**MDH1 Malate dehydrogenase, mitochondrial in Saccharomyces cerevisiae [P17505]**

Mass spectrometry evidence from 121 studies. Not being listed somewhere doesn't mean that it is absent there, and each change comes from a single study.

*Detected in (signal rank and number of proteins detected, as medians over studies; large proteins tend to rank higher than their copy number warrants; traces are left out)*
* colonies	#17 of 2500 (1 study)
* meiotic cells	#30 of 2600 (1 study)
* yeast bread (Triticum aestivum with Saccharomyces cerevisiae)	#180 of 1400 (1 study)
* cultured cells	#310 of 2800 (97 studies, middle half 130 to 450)

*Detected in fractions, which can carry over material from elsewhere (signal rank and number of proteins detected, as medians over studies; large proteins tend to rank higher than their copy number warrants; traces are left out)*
* cultured cells, mitochondria	#20 of 2600 (7 studies, 11 to 91)
* cultured cells, vacuoles	#62 of 1600 (4 studies, 53 to 300)
* cultured cells, 3,000 g pellet	#170 of 3900 (1 study)
* cultured cells, 1,000 g pellet	#180 of 3900 (1 study)
* cultured cells, soluble fraction	#280 of 2200 (4 studies, 240 to 510)
* cultured cells, 6,000 g pellet	#420 of 4000 (1 study)
* cultured cells, nucleus	#390 of 3400 (2 studies, 210 to 560)
* cultured cells, insoluble fraction	#600 of 3000 (2 studies, 480 to 720)

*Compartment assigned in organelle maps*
* mitochondrion	yeast cells

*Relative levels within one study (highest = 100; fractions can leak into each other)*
* fractions of cultured cells: whole 100, crude membranes 27, carbonate-washed membranes 8, ER membranes, Rtn1 immunoisolation 5
* fractions of cultured cells: 50 kDa filter retentate 100, 100 kDa filter retentate 65, 30 kDa filter retentate 31
* fractions of cultured cells: 3,000 g pellet 100, 1,000 g pellet 89, 6,000 g pellet 26, 12,000 g pellet 1, down to 24,000 g pellet 1

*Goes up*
* stationary phase vs logarithmic phase, both in YPD medium [Saccharomyces cerevisiae cells]: 3-fold (n=2)
* tunicamycin (4 h) vs untreated [wild-type Saccharomyces cerevisiae cells grown in SCD medium]: 1.7-fold (n=4)
* nitrogen limitation (C/N 50) vs carbon limitation [Saccharomyces cerevisiae chemostat cultures at dilution rate 0.2 per hour]: 1.7-fold (n=2)
* 41°C for 4 h vs 25°C, in wild-type [Saccharomyces cerevisiae BY4741 cells grown in YPD]: 1.7-fold (n=3)
* 48 h vs 24 h of growth, wild type [Saccharomyces cerevisiae whole-cell lysates from liquid culture]: 2.4-fold (n=4)
* 2 h glycerol at 37°C vs glucose, wild type [Saccharomyces cerevisiae BY4741 cells]: 1.7-fold (n=4)
* desiccated and rehydrated soluble fraction vs total lysate [clarified lysate of Saccharomyces cerevisiae BY4742 cells from log-phase culture]: 2.4-fold (n=3)
* ethanol vs glucose as carbon source, wild type [Saccharomyces cerevisiae cells]: 14-fold (n=4)
* oleate vs glucose as carbon source [whole cells of Saccharomyces cerevisiae strain BY4741]: 1.5-fold (n=4)
* prior heat shock vs no heat shock, 1 h glucose starvation [haploid Saccharomyces cerevisiae cells grown in SCD medium]: 1.6-fold (n=4)

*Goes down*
* 24 h vs start of fermentation [Saccharomyces cerevisiae yeast cells in beer fermentation]: 2.5-fold (n=2)
* 12 °C vs 30 °C [Saccharomyces cerevisiae bioethanol strain Ethanol Red grown in anaerobic glucose-limited chemostats]: 5.1-fold (n=3)
* Hsf1 depletion with Msn2/Msn4 deletion vs wild type, at 37 °C for 60 min [Saccharomyces cerevisiae cells]: 1.7-fold (n=3)
* Hsf1 depletion with Msn2/Msn4 deletion vs wild type, at 42 °C for 60 min [Saccharomyces cerevisiae cells]: 1.7-fold (n=3)
* Hsf1 depletion with Msn2/Msn4 deletion vs control strain, at 37 °C for 30 min [Saccharomyces cerevisiae anchor-away strain cells]: 2-fold (n=3)
* 0.45 mM H2O2 (15 min) vs untreated, monosome fraction [sucrose gradient fractions of formaldehyde-crosslinked cytoplasmic extracts from Saccharomyces cerevisiae BY4741 cells]: 2.9-fold (n=4)
* 10 mM 3-AT (15 min) vs untreated, monosome fraction [sucrose gradient fractions of formaldehyde-crosslinked cytoplasmic extracts from Saccharomyces cerevisiae BY4741 cells]: 3.7-fold (n=4)
* 2 h recovery vs YPE growth, wild type [Saccharomyces cerevisiae cells]: 2.1-fold (n=3)
* Cdc48 C115S mutant vs wild type, at 24 h of growth [Saccharomyces cerevisiae whole-cell lysates from liquid culture]: 1.8-fold (n=4)
* Cdc48 C115S mutant vs wild type, at 48 h of growth [Saccharomyces cerevisiae whole-cell lysates from liquid culture]: 2.1-fold (n=4)

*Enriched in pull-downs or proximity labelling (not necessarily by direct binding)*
* HA-PUB1 WT pull-down vs background control pull-down [anti-HA pull-downs from Saccharomyces cerevisiae cell lysates]: 4.6-fold (n=5)
* HA-PUB1 mutant N pull-down vs background control pull-down [anti-HA pull-downs from Saccharomyces cerevisiae cell lysates]: 9.3-fold (n=5)
* Psd1-His vs untagged wild type [Psd1-His containing complexes from mitochondria of Saccharomyces cerevisiae]: 4.8-fold (n=4)
* Aim11-HA pull-down vs empty vector [anti-HA immunoprecipitates from isolated mitochondria of Saccharomyces cerevisiae]: quantified only in Aim11-HA (n=2)

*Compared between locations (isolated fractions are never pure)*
* Elo3-isolated ER membranes vs whole cell lysate [Saccharomyces cerevisiae cells expressing Elo3 bait grown in SCD complete medium]: 16-fold lower (n=3)
* Rtn1-isolated ER membranes vs whole cell lysate [Saccharomyces cerevisiae cells expressing Rtn1 bait grown in SCD complete medium]: 12-fold lower (n=3)